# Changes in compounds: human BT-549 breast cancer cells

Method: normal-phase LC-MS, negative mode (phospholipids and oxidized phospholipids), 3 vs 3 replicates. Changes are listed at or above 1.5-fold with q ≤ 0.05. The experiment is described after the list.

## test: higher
molecule	fold	replicates_agreeing
PS 36:6	100-fold	3/3
PS 40:9	65-fold	3/3
PI 36:6	44-fold	3/3
PE 38:8	41-fold	3/3
PE 36:6;O	41-fold	3/3
PG 32:3	40-fold	3/3
PI 38:7	30-fold	3/3
PI 38:8	27-fold	3/3
BMP 34:5	25-fold	3/3
PE 36:3;O2	24-fold	3/3
PG 38:8	24-fold	3/3
PE 40:9	20-fold	3/3
PE 36:6	19-fold	3/3
PC 32:3	17-fold	3/3
PI 34:4	17-fold	3/3
BMP 40:9	17-fold	3/3
PI 34:5	15-fold	3/3
PG 34:4	15-fold	3/3
PE 32:3	14-fold	3/3
PC 34:3	12-fold	3/3
PS 38:7	11-fold	3/3
PC 36:6	11-fold	3/3
PC 34:4	11-fold	3/3
PI 40:9	11-fold	3/3
PC 34:5	10-fold	3/3
PE 40:8;O	9.4-fold	3/3
PG 36:6	8.7-fold	3/3
PS 34:3	8.5-fold	3/3
PE 32:3;O	8.4-fold	3/3
PE 34:4	8.2-fold	3/3
PE 42:9;O2	7.9-fold	3/3
PE 34:5	7.6-fold	3/3
PE 40:8;O2	7.4-fold	3/3
PE 34:4;O	7.3-fold	3/3
PS 34:4	7.3-fold	3/3
PI 36:5	6.2-fold	3/3
PC P-32:3	6.1-fold	3/3
PE 38:7	4.9-fold	3/3
PE 34:3	4.9-fold	3/3
BMP 32:3	4.5-fold	3/3
CL 76:9;O4	4.4-fold	3/3
PI 40:8	4.3-fold	3/3
BMP 36:3;O	4.3-fold	3/3
PG 42:4	4.1-fold	3/3
BMP 40:8;O	4-fold	3/3
PI 34:3	3.8-fold	3/3
PE 34:3;O	3.6-fold	3/3
PI 36:4	3.6-fold	3/3
PE 38:7;O	3.6-fold	3/3
PC 38:7;O2	3.5-fold	3/3
PS 36:5	3.2-fold	3/3
PC 38:7	3.2-fold	3/3
PC P-32:2	3.1-fold	3/3
BMP 36:4	3-fold	3/3
BMP 36:6	3-fold	3/3
PC 40:8	3-fold	3/3
PG 34:3	2.9-fold	3/3
PC P-34:3 or PC O-34:4	2.9-fold	3/3
PG 36:4	2.8-fold	3/3
PE 36:4	2.7-fold	3/3
PS 36:3;O	2.6-fold	3/3
PE 40:8	2.6-fold	3/3
PE 36:5	2.5-fold	3/3
PI 38:6	2.4-fold	3/3
PS 36:4	2.4-fold	3/3
PG 36:5	2.2-fold	3/3
BMP 36:5	2.2-fold	3/3
PS 36:3	2.1-fold	3/3
CL 66:5;O4	2.1-fold	3/3
BMP 34:4	2.1-fold	3/3
CL 62:4	2-fold	3/3
PE 40:9;O2	2-fold	3/3
PS 40:8	2-fold	3/3
BMP 40:10	2-fold	3/3
PC 36:4	1.9-fold	3/3
PC 36:5	1.8-fold	3/3
PE 36:4;O2	1.8-fold	3/3
PI 36:3	1.7-fold	3/3
PC P-34:2 or PC O-34:3	1.7-fold	3/3
PS 38:6	1.7-fold	3/3
CL 66:7	1.7-fold	3/3
PC 40:3;O	1.6-fold	3/3
CL 68:5;O4	1.6-fold	3/3
PI 42:8	1.6-fold	3/3
PS 40:6;O	1.6-fold	3/3
PE 36:4;O	1.6-fold	3/3
PG 38:7	1.6-fold	3/3
PE 36:5;O	1.6-fold	3/3
PE 42:9	1.5-fold	3/3
CL 68:8	1.5-fold	3/3

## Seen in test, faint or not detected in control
name	replicates_detected
PE 34:5;O	3/3

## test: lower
compound	fold	replicates_agreeing
PE 36:5;O3	6.3-fold	3/3
BMP 38:3;O	4.1-fold	3/3
PG 44:10	3.6-fold	3/3
PE 40:0	2.5-fold	3/3
PG 44:2	2.2-fold	3/3
PG 44:12	2.2-fold	3/3
CL 68:1	2-fold	3/3
PE 40:5;O3	2-fold	3/3
PG 42:9	1.9-fold	3/3
PC P-28:0	1.8-fold	3/3
PG 42:8	1.8-fold	3/3
PC 46:10	1.8-fold	3/3
PG 42:10	1.7-fold	3/3
PC 44:5;O2	1.6-fold	3/3
CL 68:2	1.6-fold	3/3
PG 40:7	1.5-fold	3/3
PC 36:4;O2	1.5-fold	3/3

The comparison: eleostearic acid (25 µM, 8 h) vs vehicle, both with ACSL1 siRNA. Human BT-549 breast cancer cells were depleted of ACSL1, a long-chain acyl-CoA synthetase, by siRNA and then exposed for 8 hours to 25 µM alpha-eleostearic acid or methanol. This conjugated 18:3 fatty acid triggers ferroptosis after being built into cellular lipids. Phospholipids and their oxygenated forms were measured by normal-phase LC-MS.

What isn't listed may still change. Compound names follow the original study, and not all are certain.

Species fitting 18:3 chains, such as PS 36:6, PI 36:6, PE 38:8 and PC 34:3, still rise strongly despite the knockdown, so phospholipid uptake of the fatty acid continues with reduced ACSL1. Oxygenated species such as PE 36:6;O and PE 36:3;O2 rise as well.